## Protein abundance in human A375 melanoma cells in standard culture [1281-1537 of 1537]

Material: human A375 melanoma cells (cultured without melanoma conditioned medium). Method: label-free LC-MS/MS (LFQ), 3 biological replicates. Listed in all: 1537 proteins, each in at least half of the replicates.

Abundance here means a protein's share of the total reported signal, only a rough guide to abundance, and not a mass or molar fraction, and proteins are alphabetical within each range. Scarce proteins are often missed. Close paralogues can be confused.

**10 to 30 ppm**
- ABR (Active breakpoint cluster region-related protein)
- ACAA1 (3-ketoacyl-CoA thiolase, peroxisomal)
- ACADVL (Very long-chain specific acyl-CoA dehydrogenase, mitochondrial)
- ACOX1 (Peroxisomal acyl-coenzyme A oxidase 1)
- AGA (N(4)-(beta-N-acetylglucosaminyl)-L-asparaginase)
- AKR1C1/AKR1C2 (Aldo-keto reductase family 1 member C1)
- AP3M1 (AP-3 complex subunit mu-1)
- APPL2 (DCC-interacting protein 13-beta)
- ARFIP2 (Arfaptin-2)
- ARIH2 (E3 ubiquitin-protein ligase ARIH2)
- ARL1 (ADP-ribosylation factor-like protein 1)
- ARL6IP5 (PRA1 family protein 3)
- ARL8B/ARL8A (ADP-ribosylation factor-like protein 8B)
- ASPH (Aspartyl/asparaginyl beta-hydroxylase)
- ATP1A1 (Sodium/potassium-transporting ATPase subunit alpha-1)
- ATP6V1H (V-type proton ATPase subunit H)
- BAG6 (Large proline-rich protein BAG6)
- BDH2 (Dehydrogenase/reductase SDR family member 6)
- BIRC6 (Dual E2 ubiquitin-conjugating enzyme/E3 ubiquitin-protein ligase BIRC6)
- BYSL (Bystin)
- C5orf22 (UPF0489 protein C5orf22)
- CAVIN1 (Caveolae-associated protein 1)
- CBX5 (Chromobox protein homolog 5)
- CD74 (HLA class II histocompatibility antigen gamma chain)
- CELF1 (CUGBP Elav-like family member 1)
- CERT1 (Ceramide transfer protein)
- CHMP4A (Charged multivesicular body protein 4a)
- CIAO1 (Probable cytosolic iron-sulfur protein assembly protein CIAO1)
- CLASP1 (CLIP-associating protein 1)
- CMAS (N-acylneuraminate cytidylyltransferase)
- CMBL (Carboxymethylenebutenolidase homolog)
- CNOT1 (CCR4-NOT transcription complex subunit 1)
- COA6 (Cytochrome c oxidase assembly factor 6 homolog)
- COG3 (Conserved oligomeric Golgi complex subunit 3)
- COL4A2 (Collagen alpha-2(IV) chain)
- COMT (Catechol O-methyltransferase)
- COPG2 (Coatomer subunit gamma-2)
- CRLF3 (Cytokine receptor-like factor 3)
- CSNK1A1/CSNK1A1L (Casein kinase I isoform alpha)
- CSNK2A1/CSNK2A3 (Casein kinase II subunit alpha)
- CTNNBL1 (Beta-catenin-like protein 1)
- CUTA (Protein CutA)
- CYB5R3 (NADH-cytochrome b5 reductase 3)
- DAP (Death-associated protein 1)
- DBR1 (Lariat debranching enzyme)
- DCTN5 (Dynactin subunit 5)
- DCUN1D5 (DCN1-like protein 5)
- DDX42 (ATP-dependent RNA helicase DDX42)
- DNAJC10 (DnaJ homolog subfamily C member 10)
- DPP9 (Dipeptidyl peptidase 9)
- EFHD2 (EF-hand domain-containing protein D2)
- EIF2B4 (Translation initiation factor eIF2B subunit delta)
- EIF2B5 (Translation initiation factor eIF2B subunit epsilon)
- EML3 (Echinoderm microtubule-associated protein-like 3)
- EPS15L1 (Epidermal growth factor receptor substrate 15-like 1)
- ERC1 (ELKS/Rab6-interacting/CAST family member 1)
- ETHE1 (Persulfide dioxygenase ETHE1, mitochondrial)
- FAM50A/FAM50B (Protein FAM50A)
- FHL2 (Four and a half LIM domains protein 2)
- FNTA (Protein farnesyltransferase/geranylgeranyltransferase type-1 subunit alpha)
- FST (Follistatin)
- FTL (Ferritin light chain)
- GABARAPL2 (Gamma-aminobutyric acid receptor-associated protein-like 2)
- GAMT (Guanidinoacetate N-methyltransferase)
- GCLC (Glutamate--cysteine ligase catalytic subunit)
- GGH (Gamma-glutamyl hydrolase)
- GNG12 (Guanine nucleotide-binding protein G(I)/G(S)/G(O) subunit gamma-12)
- GNPDA2 (Glucosamine-6-phosphate deaminase 2)
- GOLPH3 (Golgi phosphoprotein 3)
- GRIPAP1 (GRIP1-associated protein 1)
- GSTM2 (Glutathione S-transferase Mu 2)
- GTPBP4 (GTP-binding protein 4)
- HCFC1 (Host cell factor 1)
- HDDC2 (5'-deoxynucleotidase HDDC2)
- HERC4 (Probable E3 ubiquitin-protein ligase HERC4)
- HMGA2 (High mobility group protein HMGI-C)
- HNRNPC (Heterogeneous nuclear ribonucleoproteins C1/C2)
- HNRNPH2 (Heterogeneous nuclear ribonucleoprotein H2)
- HNRNPH3 (Heterogeneous nuclear ribonucleoprotein H3)
- IDE (Insulin-degrading enzyme)
- IDI1 (Isopentenyl-diphosphate Delta-isomerase 1)
- IFIT5 (Interferon-induced protein with tetratricopeptide repeats 5)
- IGBP1 (Immunoglobulin-binding protein 1)
- IGF2R (Cation-independent mannose-6-phosphate receptor)
- IRGQ (Immunity-related GTPase family Q protein)
- IRS2 (Insulin receptor substrate 2)
- ISG20 (Interferon-stimulated gene 20 kDa protein)
- ISYNA1 (Inositol-3-phosphate synthase 1)
- KIF3B (Kinesin-like protein KIF3B)
- KLC2 (Kinesin light chain 2)
- KPNA2 (Importin subunit alpha-1)
- LAMP2 (Lysosome-associated membrane glycoprotein 2)
- LIG3 (DNA ligase 3)
- LMCD1 (LIM and cysteine-rich domains protein 1)
- LPXN (Leupaxin)
- LTV1 (Protein LTV1 homolog)
- MACF1 (Microtubule-actin cross-linking factor 1, isoforms 1/2/3/4/5)
- MAGEC2 (Melanoma-associated antigen C2)
- MAP1B (Microtubule-associated protein 1B)
- MAP1S (Microtubule-associated protein 1S)
- MAP4K4 (Mitogen-activated protein kinase kinase kinase kinase 4)
- MAPK14 (Mitogen-activated protein kinase 14)
- ME1 (NADP-dependent malic enzyme)
- METTL13 (eEF1A lysine and N-terminal methyltransferase)
- MOCOS (Molybdenum cofactor sulfurase)
- MOV10 (Helicase MOV-10)
- MTDH (Protein LYRIC)
- MTREX (Exosome RNA helicase MTR4)
- MYBBP1A (Myb-binding protein 1A)
- MYO9B (Unconventional myosin-IXb)
- NCAPG (Condensin complex subunit 3)
- NELFE (Negative elongation factor E)
- NIF3L1 (NIF3-like protein 1)
- NMD3 (60S ribosomal export protein NMD3)
- NOB1 (RNA-binding protein NOB1)
- NOP16 (Nucleolar protein 16)
- NPM3 (Nucleoplasmin-3)
- NR2C2AP (Nuclear receptor 2C2-associated protein)
- NUBP2 (Cytosolic Fe-S cluster assembly factor NUBP2)
- NUDCD1 (NudC domain-containing protein 1)
- NUDCD3 (NudC domain-containing protein 3)
- NUP155 (Nuclear pore complex protein Nup155)
- OSTF1 (Osteoclast-stimulating factor 1)
- OTUD6B (Deubiquitinase OTUD6B)
- PAK4 (Serine/threonine-protein kinase PAK 4)
- PCID2 (PCI domain-containing protein 2)
- PITHD1 (PITH domain-containing protein 1)
- PLCG1 (1-phosphatidylinositol 4,5-bisphosphate phosphodiesterase gamma-1)
- POFUT2 (GDP-fucose protein O-fucosyltransferase 2)
- POGLUT3 (Protein O-glucosyltransferase 3)
- POLE3 (DNA polymerase epsilon subunit 3)
- POLR2B (DNA-directed RNA polymerase II subunit RPB2)
- POU2F1/POU2F2/POU2F3 (POU domain, class 2, transcription factor 1)
- PPFIBP1 (Liprin-beta-1)
- PPP4R2 (Serine/threonine-protein phosphatase 4 regulatory subunit 2)
- PRDX3 (Thioredoxin-dependent peroxide reductase, mitochondrial)
- PRPF4 (U4/U6 small nuclear ribonucleoprotein Prp4)
- PRPSAP2 (Phosphoribosyl pyrophosphate synthase-associated protein 2)
- PSME4 (Proteasome activator complex subunit 4)
- PTK2 (Focal adhesion kinase 1)
- PTPN23 (Tyrosine-protein phosphatase non-receptor type 23)
- QTRT1 (Queuine tRNA-ribosyltransferase catalytic subunit 1)
- QTRT2 (Queuine tRNA-ribosyltransferase accessory subunit 2)
- RAB21 (Ras-related protein Rab-21)
- RAB5A/RAB5B (Ras-related protein Rab-5A)
- RABEP1 (Rab GTPase-binding effector protein 1)
- RABGGTA (Geranylgeranyl transferase type-2 subunit alpha)
- RCN3 (Reticulocalbin-3)
- RMDN1 (Regulator of microtubule dynamics protein 1)
- RNF20 (E3 ubiquitin-protein ligase BRE1A)
- RNMT (mRNA cap guanine-N(7) methyltransferase)
- RPAP3 (RNA polymerase II-associated protein 3)
- RPE/RPEL1 (Ribulose-phosphate 3-epimerase)
- RRBP1 (Ribosome-binding protein 1)
- RRM2 (Ribonucleoside-diphosphate reductase subunit M2)
- RTF2 (Replication termination factor 2)
- SAAL1 (Protein SAAL1)
- SBSN (Suprabasin)
- SEC16A (Protein transport protein Sec16A)
- SEC24B (Protein transport protein Sec24B)
- SEPHS1 (Selenide, water dikinase 1)
- SKIC3 (Superkiller complex protein 3)
- SLC3A2 (Amino acid transporter heavy chain SLC3A2)
- SMARCA4/SMARCA2 (SWI/SNF-related matrix-associated actin-dependent regulator of chromatin subfamily A member 4)
- SMC3 (Structural maintenance of chromosomes protein 3)
- SNX6 (Sorting nexin-6)
- SPRR2D/SPRR2B/SPRR2A/… (Small proline-rich protein 2D)
- SRA1 (Steroid receptor RNA activator 1)
- SREK1 (Splicing regulatory glutamine/lysine-rich protein 1)
- SRP19 (Signal recognition particle 19 kDa protein)
- SRPRB (Signal recognition particle receptor subunit beta)
- STK4 (Serine/threonine-protein kinase 4)
- STX16 (Syntaxin-16)
- STXBP1 (Syntaxin-binding protein 1)
- TBC1D5 (TBC1 domain family member 5)
- TERF2IP (Telomeric repeat-binding factor 2-interacting protein 1)
- TFRC (Transferrin receptor protein 1)
- TGOLN2 (Trans-Golgi network integral membrane protein 2)
- THOP1 (Thimet oligopeptidase)
- TNPO2 (Transportin-2)
- TRA2B (Transformer-2 protein homolog beta)
- TRNT1 (CCA tRNA nucleotidyltransferase 1, mitochondrial)
- TSG101 (Tumor susceptibility gene 101 protein)
- TUBGCP2 (Gamma-tubulin complex component 2)
- TUBGCP3 (Gamma-tubulin complex component 3)
- UBA5 (Ubiquitin-like modifier-activating enzyme 5)
- UBASH3B (Ubiquitin-associated and SH3 domain-containing protein B)
- UBE2D4/UBE2D1 (Ubiquitin-conjugating enzyme E2 D4)
- UBE3A (Ubiquitin-protein ligase E3A)
- UBFD1 (Ubiquitin domain-containing protein UBFD1)
- UMPS (Uridine 5'-monophosphate synthase)
- USP10 (Ubiquitin carboxyl-terminal hydrolase 10)
- VPS25 (Vacuolar protein-sorting-associated protein 25)
- VPS26B (Vacuolar protein sorting-associated protein 26B)
- VPS35L (VPS35 endosomal protein-sorting factor-like)
- VPS4B (Vacuolar protein sorting-associated protein 4B)
- WASHC5 (WASH complex subunit 5)
- XRCC1 (DNA repair protein XRCC1)
- YTHDF2 (YTH domain-containing family protein 2)
- ZCCHC3 (Zinc finger CCHC domain-containing protein 3)
- ZNF598 (E3 ubiquitin-protein ligase ZNF598)

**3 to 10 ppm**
- AKT1 (RAC-alpha serine/threonine-protein kinase)
- ANKFY1 (Rabankyrin-5)
- ATE1 (Arginyl-tRNA--protein transferase 1)
- ATP5F1B (ATP synthase F(1) complex subunit beta, mitochondrial)
- C12orf57 (Protein C10)
- C1QBP (Complement component 1 Q subcomponent-binding protein, mitochondrial)
- CCDC22 (Coiled-coil domain-containing protein 22)
- COG1 (Conserved oligomeric Golgi complex subunit 1)
- CRYZ (Quinone oxidoreductase)
- DDX21 (Nucleolar RNA helicase 2)
- DHX16 (Pre-mRNA-splicing factor ATP-dependent RNA helicase DHX16)
- DLGAP4 (Disks large-associated protein 4)
- DOHH (Deoxyhypusine hydroxylase)
- ELP3 (Elongator complex protein 3)
- EXOSC10 (Exosome complex component 10)
- GBP2 (Guanylate-binding protein 2)
- GFPT2 (Glutamine--fructose-6-phosphate aminotransferase [isomerizing] 2)
- GIGYF2 (GRB10-interacting GYF protein 2)
- GINS3 (DNA replication complex GINS protein PSF3)
- GPHN (Gephyrin)
- HDGFL3/HDGFL2 (Hepatoma-derived growth factor-related protein 3)
- HEBP1 (Heme-binding protein 1)
- INPPL1 (Phosphatidylinositol 3,4,5-trisphosphate 5-phosphatase 2)
- L3HYPDH (Trans-3-hydroxy-L-proline dehydratase)
- LARP4 (La-related protein 4)
- MGMT (Methylated-DNA--protein-cysteine methyltransferase)
- MORC2 (ATPase MORC2)
- NAA25 (N-alpha-acetyltransferase 25, NatB auxiliary subunit)
- NAPG (Gamma-soluble NSF attachment protein)
- NECAP2 (Adaptin ear-binding coat-associated protein 2)
- NOSIP (Nitric oxide synthase-interacting protein)
- NUP54 (Nucleoporin p54)
- OPTN (Optineurin)
- OVCA2 (Esterase OVCA2)
- PCYT2 (Ethanolamine-phosphate cytidylyltransferase)
- PDE12 (2',5'-phosphodiesterase 12)
- PHF6 (PHD finger protein 6)
- PIK3R4 (Phosphoinositide 3-kinase regulatory subunit 4)
- PPP2R5E (Serine/threonine-protein phosphatase 2A 56 kDa regulatory subunit epsilon isoform)
- PREX1 (Phosphatidylinositol 3,4,5-trisphosphate-dependent Rac exchanger 1 protein)
- PRPF6 (Pre-mRNA-processing factor 6)
- PRPSAP1 (Phosphoribosyl pyrophosphate synthase-associated protein 1)
- RFC1 (Replication factor C subunit 1)
- RIN1 (Ras and Rab interactor 1)
- SF3B6 (Splicing factor 3B subunit 6)
- SKIC8 (Superkiller complex protein 8)
- STK3 (Serine/threonine-protein kinase 3)
- TBC1D15 (TBC1 domain family member 15)
- TMX4 (Thioredoxin-related transmembrane protein 4)
- TPR (Nucleoprotein TPR)
- TRIP12 (E3 ubiquitin-protein ligase TRIP12)
- UBE2G1 (Ubiquitin-conjugating enzyme E2 G1)
- UBE2O ((E3-independent) E2 ubiquitin-conjugating enzyme)
- UBR1 (E3 ubiquitin-protein ligase UBR1)
- ZW10 (Centromere/kinetochore protein zw10 homolog)

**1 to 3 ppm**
- SACM1L (Phosphatidylinositol-3-phosphatase SAC1)